# Transcription termination factor MTERF4, chloroplastic (MTERF4), Arabidopsis thaliana [Q9ZT96]

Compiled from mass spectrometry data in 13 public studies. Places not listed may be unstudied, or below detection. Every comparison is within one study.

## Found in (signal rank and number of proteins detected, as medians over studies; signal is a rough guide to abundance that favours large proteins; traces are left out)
shoot — #1700 of 4800 (2 studies, 940 to 2400)
whole plant — #2700 of 7700 (2 studies, 2300 to 3100)
seedling — #2900 of 5600 (6 studies, 1900 to 4000)

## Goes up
seeds of Arabidopsis thaliana accession Col-0; imbibed (48 h) vs after-ripened seeds, monosomal fraction: 55x (n=3)
seedlings of Arabidopsis thaliana Col-0; clpc1 mutant vs wild type: 3x (n=3)
3-day-old Arabidopsis thaliana seedlings; bpg2-2 mutant vs wild type: 3x (n=3)
3-day-old Arabidopsis thaliana seedlings; heterozygous uS10c deletion vs wild type: 2x (n=3)

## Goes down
Arabidopsis thaliana Col-0 plants; carbon starvation vs control with carbon: 7.8x (n=4)
Arabidopsis thaliana Col-0 plants; nitrogen starvation vs control with nitrogen: 3.7x (n=4)
Arabidopsis thaliana plants; nitrogen starvation vs control with nitrogen, in atg5 knockout: 3.8x (n=4)
Arabidopsis thaliana plants; carbon starvation vs control with carbon, in atg7 knockout: 6.7x (n=4); this study has 3 more such comparisons

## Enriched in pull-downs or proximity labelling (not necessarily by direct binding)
AtGRP7 RNA-bait pull-downs from nuclear protein extract of Arabidopsis thaliana seedlings vs empty-bead pull-downs from nuclear protein extract of Arabidopsis thaliana seedlings; AtGRP7 RNA bait pull-down vs empty beads: quantified only in AtGRP7 RNA bait (n=4)